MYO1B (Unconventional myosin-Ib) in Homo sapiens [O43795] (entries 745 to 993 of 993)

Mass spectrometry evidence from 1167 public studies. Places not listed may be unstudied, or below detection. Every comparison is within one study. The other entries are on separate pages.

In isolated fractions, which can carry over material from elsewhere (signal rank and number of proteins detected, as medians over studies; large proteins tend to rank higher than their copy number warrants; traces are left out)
- HCT116 cells, mitochondria [#440 of 2700 (1 study)]
- SK-N-AS cells, plasma membrane [#560 of 4400 (1 study)]
- iPSC-derived cortical neurons, insoluble fraction [#490 of 3200 (1 study)]
- kidney organoids, extracellular matrix [#520 of 3500 (1 study)]
- HCT116 cells, nucleus [#520 of 3500 (3 studies, 470 to 990)]
- neuroblastoma xenograft, plasma membrane [#580 of 4300 (1 study)]
- A549 cells, nucleus [#350 of 1500 (1 study)]
- HEK293 cells, polysome fractions 11-20 [#420 of 2300 (1 study)]
- liver, RIPA-insoluble fraction [#360 of 1600 (1 study)]
- SEM cells, cell surface [#440 of 2400 (1 study)]
- MCF-7 cells, extracellular vesicles [#470 of 2400 (2 studies, 230 to 700)]
- vascular smooth muscle cells, extracellular vesicles [#610 of 3900 (1 study)]
- HT-29 cells, extracellular vesicles [#480 of 2300 (1 study)]
- 16HBE14o- cells, microvesicles [#630 of 3800 (1 study)]
- Ewing sarcoma xenograft tumors, plasma membrane (Homo sapiens with Mus musculus) [#450 of 1800 (1 study)]
- RS4;11 cells, cell surface [#560 of 2600 (1 study)]
- HAP1 cells, nucleus [#490 of 2100 (1 study)]
- NCCIT cells, membranes [#650 of 3400 (1 study)]
- PC-3 cells, extracellular vesicles [#530 of 2300 (2 studies, 57 to 1000)]
- ascites, extracellular vesicles [#560 of 2400 (2 studies, 380 to 740)]
- fibroblasts, mitochondria [#570 of 2300 (1 study)]
- PANC-1 cells, culture medium [#480 of 1600 (1 study)]
- KE-37 cells, centrosomes [#660 of 3000 (1 study)]
- U2OS cells, chromatin [#730 of 3600 (2 studies, 440 to 1000)]
- 16HBE14o- cells, microvesicles (Homo sapiens with Mycobacteroides abscessus) [#860 of 4500 (1 study)]
- HEK293 cells, chromatin [#900 of 4500 (1 study)]
- HEK293F cells, nucleus [#980 of 5100 (1 study)]
- HEK293 cells, exported nanoparticle-condensate complexes [#740 of 2500 (1 study)]
- U2OS cells, microtubule-enriched residue [#820 of 2800 (1 study)]
- MDA-MB-231 cells, nucleus [#1000 of 4600 (1 study)]
- kidney organoids, cellular fraction [#1000 of 4100 (1 study)]
- fibroblasts, cytosol (Homo sapiens with Murine respirovirus) [#1300 of 5900 (1 study)]
- fibroblasts, cytosol [#1300 of 6100 (1 study)]
- HEK293F cells, microsomes [#1000 of 3500 (1 study)]
- foreskin fibroblasts, cytoplasm [#1300 of 5900 (1 study)]
- engineered vascular tissue, soluble extract [#1700 of 8100 (1 study)]
- BLaER1 cells, chromatin [#1400 of 4800 (1 study)]

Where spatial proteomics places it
- plasma membrane [MRC-5 cells, HFFF2 cells, fibroblasts, U2OS cells, NCI-H322 cells, U251 cells, liver, HEK293 cells, SGBS preadipocytes]

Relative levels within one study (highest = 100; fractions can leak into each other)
- upper aerodigestive tract cancer cell lines 100, biliary tract cancer cell lines 88, thyroid cancer cells 73, esophagus cancer cell lines 65, down to haematopoietic and lymphoid cancer cell lines 12
- hCMEC/D3 cells plasma membrane 100, HBMEC/ciB cells plasma membrane 59, hCMEC/D3 cells crude membranes 42, HBMEC/ciB cells crude membranes 28
- HCC1954 cells 100, HCC1937 cells 76, HCC70 cells 64, MCF7 cells 64, down to SK-BR-3 cells 32
- BT-20 cells 100, SUM149PT cells 51, HCC1419 cells 43, MCF7 cells 42, down to T47D cells 18
- hepatocytes 100, hepatic stellate cells 42, Kupffer cells 2, liver sinusoidal endothelial cells 2
- foreskin fibroblasts 100, embryoid bodies 39, induced pluripotent stem cells 35
- RKO cells 100, induced pluripotent stem cells 90, HT-29 cells 26
- foreskin fibroblasts 100, embryonic stem cells 49, embryoid bodies 48
- foreskin fibroblasts 100, embryoid bodies 58, embryonic stem cells 43
- SEM cells cell surface 100, BV-173 cells cell surface 75, RS4;11 cells cell surface 53, REH cells cell surface 42, down to EBV B lymphoblastoid cells cell surface 1
- NB4 cells 100, SKM-1 cells 33, RS4;11 cells 32, PLB-985 cells 29, down to Kasumi-1 cells 15
- RPMI-7951 cells 100, SH-4 cells 36, SK-MEL-3 cells 25, G-361 cells 18, down to A375 cells 9
- SU.86.86 cells 100, KYSE-270 cells 57, COR-L24 cells 36, TT cells 21
- lung alveoli 100, fibroblastic foci 31, mature scar 22
- PNT2 cells membranes 100, Caco-2 cells membranes 60, SK-BR-3 cells membranes 3
- induced pluripotent stem cells 100, iPSC-derived endothelial cells 68, HUVEC 17
- fractions of trophectoderm stem cells: extracellular vesicles 100, nanovesicles 16, whole 7
- CAL-33 cells 100, SK-N-AS cells 40, Jurkat cells 15, HEK293T cells 10
- stromal vascular fraction 100, white adipose tissue 53, adipocytes 7
- U2OS cells 100, HCT116 cells 86, RPE1 cells 78, HEK293T cells 42
- HuH-1 cells 100, SNU-182 cells 73, Huh7 cells 69, HuH-6 cells 61, down to HLE cells 25
- MCF7 cells 100, A431 cells 85, BLM cells 75, SK-MEL-2 cells 63, down to Jurkat cells 23
- H929 cells extracellular vesicles 100, MM.1S cells extracellular vesicles 19
- Panc 10.05 cells 100, SW1990 cells 97, AsPC-1 cells 93, HPAC cells 59, down to MIA PaCa-2 cells 3
- A549 cells 100, U2OS cells 71, HepG2 cells 60, GAMG cells 51, down to K562 cells 3
- HuH-1 cells 100, SNU-182 cells 73, Huh7 cells 69, Huh-6 cells 61, down to HLE cells 25
- NCI-H1975 cells culture medium 100, NCI-H1437 cells culture medium 88, NCI-H23 cells culture medium 32
- astrocytes 100, GIN31 cells 44
- astrocytes membranes 100, GIN31 cells membranes 26
- pancreatic stellate cells 100, PANC-1 and stellate cell co-culture 43, PANC-1 cells 23
- SK-OV-3 cells 100, ES-2 cells 88, JHOC-5 cells 50, KURAMOCHI cells 47, down to A2780 cells 22
- fractions of DiFi cells: extracellular vesicles 100, heavy extracellular vesicles 9
- MCF-12F cells mitochondria 100, MDA-MB-231 cells mitochondria 4, T47D cells mitochondria 3
- fractions of HEK293T cells: microsomes 100, REEP5-positive ER membrane vesicles 39, whole 39
- fractions of HEK293T cells: microsomes 100, whole 59, SEC61b-positive ER membrane vesicles 51
- fractions of MDA-MB-231 cells: motile vesicles 100, large extracellular vesicles 54, blebbisomes 52, small extracellular vesicles 32

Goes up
- 6 Gy irradiation (48 h) vs untreated, in PBRM1 knockout cells, in human 1BR3-hTERT immortalized fibroblasts: 1.3-fold (n=2)
- long-term zinc treatment vs untreated, in human 22Rv1 prostate cancer cells: 1.5-fold (n=3)
- auranofin vs untreated control, in human A375 melanoma cells: 1.7-fold (n=3)
- doxycycline-induced EWSR1-FLI1 knockdown vs untreated, in human A673 Ewing sarcoma cells with doxycycline-inducible EWSR1-FLI1 shRNA: 2-fold (n=3)
- TGS1 knockdown vs control shRNA, in human acute myeloid leukaemia cells: 1.7-fold (n=3)
- colon tumour vs non-tumour mucosa, in extracellular vesicles isolated from the interstitium of human colon tissue: 2-fold (n=10)
- embryoid body differentiation vs undifferentiated stem cells, in embryoid bodies differentiated from human HS980 embryonic stem cells vs human HS980 embryonic stem cells: 1.3-fold (n=3)
- active eosinophilic esophagitis vs controls without active disease, in esophageal biopsies from people: 3.5-fold (n=15)
- TSPAN2 overexpression vs CD63 overexpression, in extracellular vesicles from human HEK-293T cells: 1.8-fold (n=3)
- day 12 of hepatogenic differentiation vs day 0 undifferentiated, in human induced pluripotent stem cells undergoing hepatogenic differentiation: 1.9-fold (n=4)
- HNF4A DNA-binding domain deletion vs wild type, at day 9, in hepatic progenitor cells (day 9 of differentiation) derived from human embryonic stem cells: 2.2-fold (n=4)
- miR-940 overexpression vs control pre-miR transfection, in human HT-1080 fibrosarcoma cells: 1.5-fold (n=4)
- 50 µM mitragynine (24 h) vs DMSO vehicle, in human HT-29 colorectal adenocarcinoma cells: 1.8-fold (n=5)
- induced hepatocytes vs iPSCs, both control, in induced hepatocytes differentiated from human iPSCs in culture vs human induced pluripotent stem cells: 2.9-fold (n=5)
- day 2 vs day 0 of neuronal differentiation, in H9 human embryonic stem cells differentiating into induced neurons by NGN2 induction: 1.3-fold (n=2)
- 9 days of differentiation vs undifferentiated iPSCs, in human iPSC-derived NGN2-induced glial-free excitatory neurons (igNeurons) differentiated from iPSCs: 1.5-fold (n=3)
- day 7 of neuronal induction vs undifferentiated iPSCs, in human iPSC-derived cells carrying doxycycline-inducible NGN2, cultured feeder-free: 1.6-fold (n=3)
- day 14 of neuronal induction vs undifferentiated iPSCs, in human iPSC-derived cells carrying doxycycline-inducible NGN2, cultured feeder-free: 1.9-fold (n=3)
- lesional vs non-lesional skin of psoriasis patients, in laser-microdissected inner epidermis (excluding stratum corneum) of human skin biopsies: 1.6-fold (n=8)
- lesional psoriasis skin vs healthy control skin, in laser-microdissected inner epidermis (excluding stratum corneum) of human skin biopsies: 1.9-fold (n=8)
- TNFα and IL-1β stimulation (14 days) vs unstimulated, in small extracellular vesicles from the supernatant of human iPSC-derived astrocytes: 1.6-fold (n=5)
- pro-fibrotic conditions (no bFGF, higher seeding density) vs control (bFGF), in decellularized extracellular matrix deposited by iPSC-derived cardiac fibroblasts: 3.6-fold (n=3)
- day 60 vs day 5 of maturation, wild type, in human iPSC-derived cardiomyocytes: 4.1-fold (n=3)
- day 60 vs day 5 of maturation, cTnC D65A mutant, in human iPSC-derived cardiomyocytes: 1.7-fold (n=3)
- day 5 vs day 3 of doxycycline-induced NGN3 differentiation, in human NGN3-inducible iPSC-derived neurons (NGN3m line) differentiated in culture: 1.5-fold (n=3)
- day 4 of differentiation vs day 0 iPSCs, in human Ff-I01 iPSCs differentiated into hepatocyte-like cells in 2D culture: 1.6-fold (n=2)
- day 7 of differentiation vs day 0 iPSCs, in human Ff-I01 iPSCs differentiated into hepatocyte-like cells in 2D culture: 2.7-fold (n=3)
- day 9 of differentiation vs day 0 iPSCs, in human Ff-I01 iPSCs differentiated into hepatocyte-like cells in 2D culture: 2.9-fold (n=3)
- day 11 of differentiation vs day 0 iPSCs, in human Ff-I01 iPSCs differentiated into hepatocyte-like cells in 2D culture: 2.3-fold (n=3); this study has 3 more such comparisons
- day 34 vs day 22 of differentiation, in kidney organoids differentiated from human induced pluripotent stem cells: 1.7-fold (n=3)
- day 15 of differentiation vs day 0, wild type, in human LUHMES cells differentiated towards neurons in culture: 1.6-fold (n=3)
- CL1-5 cell line vs CL1-0 cell line, in membrane proteins from human lung adenocarcinoma cell lines: 10-fold (n=3)
- FGF4 (24 h) vs control, in human MCF-7 breast cancer cells: 2.5-fold (n=3)
- long-term estrogen-deprived (LTED) vs parental, both serum-starved and unstimulated, in human MCF7 breast cancer cells: 5.7-fold (n=3)
- tamoxifen-resistant (TAMR) vs parental, both serum-starved and unstimulated, in human MCF7 breast cancer cells: 3.6-fold (n=3)
- long-term estrogen-deprived (LTED) cells in their own estrogen-free medium vs parental cells in normal medium, in human MCF7 breast cancer cells: 7.3-fold (n=3)
- tamoxifen-resistant (TAMR) cells with 4-hydroxytamoxifen vs parental cells in normal medium, in human MCF7 breast cancer cells: 5.2-fold (n=3)
- long-term estrogen deprivation vs parental regular medium, in human MCF7 breast cancer cells: 6.6-fold (n=3)
- palbociclib (7 days) vs DMSO, in serum-containing medium, in human MDA-MB-231 breast cancer cells: 1.6-fold (n=2)
- palbociclib (7 days) vs DMSO, serum-free medium for the last 24 h, in human MDA-MB-231 breast cancer cells: 1.6-fold (n=3)
- CPYPP (10 µM, 24 h) vs untreated, in human MDA-MB-435 cells: 1.7-fold (n=2)
- pomalidomide (24 h) vs DMSO, in human MM.1S multiple myeloma cells: 1.3-fold (n=2)
- M1 polarization (LPS + IFN-gamma) vs M2 polarization (IL-4 + IL-13), in in vitro polarized macrophages derived from blood monocytes of healthy donors: quantified only in M1 macrophages (n=3)
- SETDB1 knockdown vs control siRNA, both with TGFb1, in conditioned medium of immortalized Duchenne muscular dystrophy human myotubes: quantified only in siSETDB1 + TGFb (n=3)
- EZH2 inhibitor vs DMSO, in human OCI-Ly18 diffuse large B cell lymphoma cells: 1.8-fold (n=4)
- DOT1L inhibitor plus EZH2 inhibitor vs DMSO, in human OCI-Ly18 diffuse large B cell lymphoma cells: 1.7-fold (n=4)
- RMC-7977 (168 h) vs DMSO, in human PANC-1 pancreatic cancer cells: 2.1-fold (n=3)
- 500 nM brequinar (7 days) vs DMSO, in human PaTu-8902 pancreatic cancer cells: 1.6-fold (n=3)
- 5 uM brequinar (7 days) vs DMSO, in human PaTu-8902 pancreatic cancer cells: 1.7-fold (n=3)
- long-term zinc treatment vs untreated, in human PC-3 prostate cancer cells: 1.8-fold (n=3)
- hypoxia (1% O2, 24 h) vs normoxia (20% O2, 24 h), in primary proximal tubular epithelial cells cultured from human kidney: 1.3-fold (n=3)
- doxycycline-induced EWSR1-FLI1 knockdown vs untreated, in human RD-ES Ewing sarcoma cells with doxycycline-inducible EWSR1-FLI1 shRNA: 1.7-fold (n=3)
- 12 h after enzymatic dissociation vs undissociated monolayer, in human induced pluripotent stem cell-derived retinal pigment epithelium monolayers: 1.7-fold (n=3)
- 48 h after enzymatic dissociation vs undissociated monolayer, in human induced pluripotent stem cell-derived retinal pigment epithelium monolayers: 2.3-fold (n=3)
- palbociclib alone (enlarged) vs palbociclib plus Torin1 for 6 days, in human RPE1 cells arrested in G1 with palbociclib: 1.4-fold (n=3)
- 10 µM TBBPA vs DMSO (8 days), in in vitro differentiated human SGBS adipocytes: 1.6-fold (n=4)
- ELX/TEZ/IVA treatment vs baseline before treatment, in sputum of people with cystic fibrosis: 2.6-fold (n=23)
- SW620 vs SW480 cells, in human SW620 colorectal adenocarcinoma cells vs human SW480 colorectal adenocarcinoma cells: 1.4-fold (n=3)
- MVA infection (12 h) vs mock-infected (12 h), in PMA-differentiated human THP-1 macrophages: 1.3-fold (n=2)
- H2O2 (20 min) vs untreated, in chromatin fraction of human U2OS cells: 1.6-fold (n=4)
- TBXT-inhibiting DARPin D4 vs control DARPin E3_5, both with non-targeting sgRNA, in human UM-Chor1 chordoma cells expressing Cas9: 2.8-fold (n=3)
- TBXT-inhibiting DARPin D4 vs control DARPin E3_5, both with IGFBP3 knockout, in human UM-Chor1 chordoma cells expressing Cas9: 2.2-fold (n=3)

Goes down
- 22Rv1 prostate cancer cells vs benign RWPE-1 cells, both in MEM, in human 22Rv1 prostate cancer cells vs human RWPE-1 benign prostate epithelial cells: 7.4-fold (n=3)
- vemurafenib (24 h) vs untreated, in human A375 melanoma cells: 1.6-fold (n=3)
- adrenocortical tumour vs normal adrenal tissue, in adrenal gland tissue from children: 1.5-fold (n=32)
- EBV infection (2 days) vs uninfected, in primary B cells isolated from human peripheral blood and cultured: 1.6-fold (n=3)
- EBV infection (4 days) vs uninfected, in primary B cells isolated from human peripheral blood and cultured: 2.2-fold (n=3)
- EBV infection (7 days) vs uninfected, in primary B cells isolated from human peripheral blood and cultured: 3.2-fold (n=3)
- EBV infection (14 days) vs uninfected, in primary B cells isolated from human peripheral blood and cultured: 3.7-fold (n=3)
- EBV infection (28 days) vs uninfected, in primary B cells isolated from human peripheral blood and cultured: 3.7-fold (n=3)
- perihilar cholangiocarcinoma vs intrahepatic cholangiocarcinoma on normal liver, in fresh-frozen tumour tissue from patients with liver or bile duct cancers: 2.2-fold (n=5)
- 24 h after induction vs uninduced, both DMSO vehicle, in chromatin fraction of human BLaER1 cells: 2-fold (n=3)
- adipogenic differentiation (14 days) vs undifferentiated, in human bone marrow-derived mesenchymal stromal cells expanded in culture: 2.5-fold (n=5)
- ERRα shRNA knockdown vs control shRNA, in human Caki-1 clear cell renal carcinoma cells: 1.8-fold (n=3)
- hESC-macrophage engraftment vs no macrophages, day 3, in engineered cardiac microtissues from human embryonic stem cell-derived cardiomyocytes and fibroblasts: 1.5-fold (n=7)
- day 120 vs day 0 of differentiation, in human cerebral organoids derived from stem cells: 1.5-fold (n=4)
- 1% O2 vs 20% O2 for 7 days, in primary human coronary artery endothelial cells cultured for 7 days: quantified only in 20% O2 (n=5)
- cortical organoids (IDMA medium) vs undifferentiated iPSCs, in 10-week cortical organoids differentiated from human induced pluripotent stem cells vs human induced pluripotent stem cells (UCLiOO017-A-1 line): 4.1-fold (n=3)
- cortical organoids (BrainPhys medium) vs undifferentiated iPSCs, in 10-week cortical organoids differentiated from human induced pluripotent stem cells vs human induced pluripotent stem cells (UCLiOO017-A-1 line): 5.3-fold (n=3)
- conversion into adipocyte-like cells vs non-converted fibroblasts, in normal human dermal fibroblasts cultured in vitro: 2.8-fold (n=6)
- 30 days of differentiation vs undifferentiated stem cells, in human neocortex-derived neuroepithelial stem cell cultures: 2.1-fold (n=3)
- 60 days of differentiation vs undifferentiated stem cells, in human neocortex-derived neuroepithelial stem cell cultures: 2.9-fold (n=3)
- 90 days of differentiation vs undifferentiated stem cells, in human neocortex-derived neuroepithelial stem cell cultures: 3.2-fold (n=3)
- 120 days of differentiation vs undifferentiated stem cells, in human neocortex-derived neuroepithelial stem cell cultures: 2.3-fold (n=2)
- rosiglitazone vs solvent control, in adipocytes differentiated in culture from stromal vascular fraction cells of human subcutaneous adipose tissue: 2.6-fold (n=7)
- Barrett's esophagus vs normal esophagus, in esophageal biopsies from humans: 6.8-fold (n=5)
- neoplastic parenchyma vs histologically healthy acinar parenchyma, in microdissected parenchymal regions of pancreas from pancreatic ductal adenocarcinoma patients: 1.7-fold (n=9)
- gefitinib-resistant HCC827/GR vs parental HCC827, in human HCC827 lung adenocarcinoma cells: 1.6-fold (n=3)
- TSPAN3 overexpression vs CD63 overexpression, in extracellular vesicles from human HEK-293T cells: 1.7-fold (n=3)
- serum-free substitute vs fetal bovine serum at seeding, 2 weeks culture, in 3D spheroids of primary human hepatocytes: 1.5-fold (n=4)
- HCMV infection (72 h) vs mock, in ZAP knockout cells, in human HFF-1 foreskin fibroblasts: 1.5-fold (n=4)
- poliovirus (4 h) vs mock, in polysomes isolated from human Huh7 cells: 3.4-fold (n=3)
- DMAG-17 (3 days) vs untreated, in proliferative early-passage human IMR90 lung fibroblasts: 1.8-fold (n=3)
- iPSC 201B7 vs parental dermal fibroblasts, in human induced pluripotent stem cells 201B7 vs human dermal fibroblasts HDF1388 in culture: 24-fold (n=3)
- chronic BRAF-inhibitor resistant vs parental, both DMSO-treated, in human K029A melanoma cells: 2.2-fold (n=3)
- differentiation day 3 (72 h) vs proliferating myoblasts (day -1), in immortalized human KM155C25 skeletal muscle satellite cells: 1.3-fold (n=3)
- differentiation day 4 (96 h) vs proliferating myoblasts (day -1), in immortalized human KM155C25 skeletal muscle satellite cells: 1.4-fold (n=3)
- hepatocellular carcinoma tumor vs matched adjacent non-tumor tissue, in liver tissue of hepatocellular carcinoma patients: 2.3-fold (n=8)
- lymphocyte-rich hepatocellular carcinoma vs adjacent normal tissue, in formalin-fixed paraffin-embedded liver tissue from patients with hepatocellular carcinoma: 2-fold (n=13)
- LNCaP prostate cancer cells vs benign RWPE-1 cells, both in MEM, in human LNCaP prostate cancer cells vs human RWPE-1 benign prostate epithelial cells: 11-fold (n=3)
- idiopathic pulmonary fibrosis vs control, in lung tissue biopsies from adult patients: 1.7-fold (n=11)
- lung adenocarcinoma vs matched adjacent normal lung, in surgically resected lung tissue from lung adenocarcinoma patients: 11-fold (n=22)
- lung tumor vs normal tumor-adjacent tissue, in lung tissue of non-small cell lung cancer patients: 2.4-fold (n=25)
- co-culture with neural progenitor cells vs spheroids alone, in human MCF-7 breast cancer cells FACS-sorted from 3D spheroids: 1.5-fold (n=4)
- 100 nM crenolanib vs DMSO control, in extracellular vesicles secreted by human MOLM-14 acute myeloid leukemia cells: 2.1-fold (n=3)
- 10 nM crenolanib plus 50 nM HPI-1 vs DMSO control, in extracellular vesicles secreted by human MOLM-14 acute myeloid leukemia cells: 1.7-fold (n=3)
- baicalein vs control, both stimulated with TGF-β1, in human MRC-5 lung fibroblast cells: 1.8-fold (n=3)
- DNMT3L knockout vs wild type, in chromatin-enriched fraction of human H9 naive pluripotent stem cells: 1.5-fold (n=3)
- pancreatic ductal adenocarcinoma vs normal, in formalin-fixed paraffin-embedded pancreas tissue from people: 1.6-fold (n=9)
- day 59 duct-like organoids vs day 13 pancreatic progenitors, in pancreatic cells differentiated in vitro from human embryonic stem cell line HUES8: 1.7-fold (n=3)
- day 3 vs day 0 of neuronal induction, 2D culture, in human ReNcell neural stem cells differentiated into neurons: 1.3-fold (n=2)
- day 8 vs day 0 of neuronal induction, 2D culture, in human ReNcell neural stem cells differentiated into neurons: 1.7-fold (n=2)
- day 18 vs day 0 of neuronal induction, 2D culture, in human ReNcell neural stem cells differentiated into neurons: 1.7-fold (n=2)
- differentiated vs undifferentiated, wild type, in human SH-SY5Y neuroblastoma cells: 1.6-fold (n=3)
- retinoic acid then retinoic acid plus TPA in 10% FBS for 6 days vs undifferentiated, in human SH-SY5Y neuroblastoma cells: 1.9-fold (n=3)
- retinoic acid then retinoic acid plus TPA in 3% FBS for 6 days vs undifferentiated, in human SH-SY5Y neuroblastoma cells: 2-fold (n=3)
- differentiation for 10 days vs undifferentiated, wild type, in human SH-SY5Y neuroblastoma cells: 1.5-fold (n=3)
- periprosthetic joint infection vs non-infectious arthroplasty failure, in sonicate fluid from arthroplasty components removed at revision surgery from people: 1.8-fold (n=24)
- MZ1-resistant vs parental, in human SUM159 breast cancer cells: 1.5-fold (n=4)
- reconditioning with whole blood vs decellularized, in tissue-engineered human veins: 1.4-fold (n=15)

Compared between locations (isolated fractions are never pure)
- late vs early endosomes, infected without amphotericin B, in Homo sapiens A549 cells: 4.1-fold lower (n=3)
- primary adipocytes vs stromal vascular fraction, in Homo sapiens: 13-fold lower (n=7)
- immune-enriched vs tumor-enriched cellular neighborhood, in archival FFPE triple-negative breast cancer tissue, laser-microdissected cellular neighborhoods: 3-fold lower (n=4)
- P1 subpopulation vs unfractionated bulk sEVs, in Homo sapiens cardiac progenitor cells extracellular vesicles: 3.2-fold higher (n=4)
- isolated cerebral vessels vs bulk cortical tissue, in cortical brain tissue of healthy adult humans: 16-fold higher (n=4)
- nucleus vs cytoplasm in mock-infected cells, in Homo sapiens cultured cells: 7.7-fold higher (n=4)
- cultured fibroblasts vs cultured keratinocytes, in Homo sapiens: 2-fold lower (n=5)
- exomeres vs extracellular vesicle pellet, 2D culture, in conditioned medium of human DiFi colorectal cancer cells: 13-fold lower (n=3)
- supermeres vs extracellular vesicle pellet, 2D culture, in conditioned medium of human DiFi colorectal cancer cells: quantified only in EV pellet 2D (n=3)
- exomeres vs extracellular vesicle pellet, 3D culture, in conditioned medium of human DiFi colorectal cancer cells: 6.2-fold lower (n=3)
- supermeres vs extracellular vesicle pellet, 3D culture, in conditioned medium of human DiFi colorectal cancer cells: quantified only in EV pellet 3D (n=3); this study has 2 more such comparisons
- embryonic stem cells vs foreskin fibroblasts, in Homo sapiens: 1.7-fold lower (n=3)
- fibroblasts vs embryonic stem cells, in Homo sapiens: 3-fold higher (n=3)
- fibroblastic focus vs adjacent alveoli, in Homo sapiens: 3.1-fold lower (n=6)
- fibroblasts vs iPSCs, in Homo sapiens: 2.9-fold higher (n=3)
- foreskin fibroblasts vs H9 embryonic stem cells, in Homo sapiens: 2-fold higher (n=3)
- foreskin fibroblasts vs HS980 embryonic stem cells, in Homo sapiens: 2.3-fold higher (n=3)
- nuclear vs cytoplasmic fraction, mock-infected, in Homo sapiens foreskin fibroblasts: 4.1-fold higher (n=3)
- plasma membrane vs crude membrane in HBMEC/ciB cells, in Homo sapiens HBMEC/ciB cells: 2-fold higher (n=3)
- HBMEC/ciB vs hCMEC/D3 plasma membrane, in Homo sapiens plasma membrane: 1.6-fold lower (n=3)
- plasma membrane vs crude membrane in hCMEC/D3 cells, in Homo sapiens hCMEC/D3 cells: 2.2-fold higher (n=3)
- HCT116 vs HCT15 cells, both with BSA vehicle, in Homo sapiens: 2.8-fold lower (n=6)
- nuclear fraction vs cytoplasmic fraction, in Homo sapiens HEK293F cells: 2.8-fold higher (n=4)
- microsomes vs cell lysate, in human HEK293T cells expressing cleavable epitope-tagged REEP5: 2-fold higher (n=3)
- microsomes vs cell lysate, in human HEK293T cells expressing cleavable epitope-tagged SEC61b: 1.6-fold higher (n=3)
- hepatic stellate cells vs hepatocytes, in Homo sapiens: 2.2-fold lower (n=3)
- HLE cells vs PH5CH hepatocytes, in Homo sapiens: 1.9-fold lower (n=3)
- HT-29 cells vs iPSCs, in Homo sapiens: 3.5-fold lower (n=3)
- Huh-7 Lunet hepatoma cells vs HEK293 cells, in Homo sapiens: 3.4-fold higher (n=4)
- HUVECs vs iPSCs, in Homo sapiens: 5.3-fold lower (n=3)
- neurites vs somata, wild-type ZNF804A, in Homo sapiens iPSC-derived cortical neurons: 1.6-fold higher (n=5)
- 30,000 g pellet vs 10,000 g pellet, in extracellular vesicles from conditioned medium of human Jurkat cells: 1.8-fold higher (n=3)
- 100,000 g pellet vs 10,000 g pellet, in extracellular vesicles from conditioned medium of human Jurkat cells: 1.9-fold higher (n=3)
- liver sinusoidal endothelial cells vs hepatocytes, in Homo sapiens: 27-fold lower (n=3)
- MoVes vs small EVs, in extracellular vesicles from human MDA-MB-231 breast cancer cells: 3.2-fold higher (n=3)
- nucleus vs whole cell input, in human neural stem cells: 1.8-fold higher (n=4)
- hSYN1::dTomato+ neurons vs SOX2::EGFP+ progenitors at day 40, in Homo sapiens: 1.5-fold lower (n=3)
- hSYN1::dTomato+ neurons vs SOX2::EGFP+ progenitors at day 60, in Homo sapiens: 1.5-fold lower (n=3)
- hSYN1::dTomato+ neurons vs SOX2::EGFP+ progenitors at day 90, in Homo sapiens: 1.8-fold lower (n=3)
- hSYN1::dTomato+ neurons vs SOX2::EGFP+ progenitors at day 120, in Homo sapiens: 1.8-fold lower (n=3)
- ductal organoids vs exocrine tissue, in Homo sapiens: 2.9-fold lower (n=2)
- PC3 vs 22RV1 cells, both vehicle controls in full medium, in Homo sapiens: 4.9-fold higher (n=2)
- RS4;11 B-ALL cells vs EBV B lymphoblastoid cells, in Homo sapiens cell surface: 63-fold higher (n=3)
- SCC-25 cells vs HSC-6 cells, in Homo sapiens: 1.6-fold higher (n=3)
- small extracellular vesicles vs cell lysate, in human SW480 colorectal cancer cells: 31-fold higher (n=3)
- large extracellular vesicles vs cell lysate, in human SW480 colorectal cancer cells: 37-fold higher (n=3)
- small membrane-bound remnants vs cell lysate, in human SW480 colorectal cancer cells: 14-fold higher (n=3)
- small extracellular vesicles vs cell lysate, in human SW620 colorectal cancer cells: 34-fold higher (n=3)
- large extracellular vesicles vs cell lysate, in human SW620 colorectal cancer cells: 36-fold higher (n=3)
- small membrane-bound remnants vs cell lysate, in human SW620 colorectal cancer cells: 12-fold higher (n=3)
- extracellular vesicles vs whole cell lysate, in Homo sapiens trophectoderm stem cells: 14-fold higher (n=6)
- whole adipose tissue vs stromal vascular fraction, in Homo sapiens: 1.8-fold lower (n=7)

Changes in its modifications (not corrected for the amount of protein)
- S65 phosphorylation (O43795): 10% serum (10 min) vs untreated, in human DLD-1 cells: 1.9-fold lower (n=4)
- S65 phosphorylation (O43795): 10% serum (10 min) vs untreated, in human HaCaT cells: 13-fold lower (n=4)
- T793 phosphorylation (O43795): 10% serum (10 min) vs untreated, in human DLD-1 cells: 3.3-fold lower (n=4)